Os03g0806900 (Cytochrome b-c1 complex subunit 7), Oryza sativa

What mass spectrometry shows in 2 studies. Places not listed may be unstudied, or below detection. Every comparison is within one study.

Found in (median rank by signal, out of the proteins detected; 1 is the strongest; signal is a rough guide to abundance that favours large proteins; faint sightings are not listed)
- seed	no. 2400 of 6000 (1 study)
- seedling	no. 2700 of 4200 (1 study)

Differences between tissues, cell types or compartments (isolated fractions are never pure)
- Oryza sativa | seed vs leaf | 4.5x higher (n=3)